== LOC100809972 – Aldose 1-epimerase, Glycine max [I1L456] ==

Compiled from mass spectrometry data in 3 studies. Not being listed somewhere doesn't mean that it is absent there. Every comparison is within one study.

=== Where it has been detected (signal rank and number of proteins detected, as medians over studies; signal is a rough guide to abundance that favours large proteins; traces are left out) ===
• seed	#980 of 3500 (1 study)
• alternative protein food	#1900 of 4300 (1 study)
• root	#2200 of 5500 (1 study)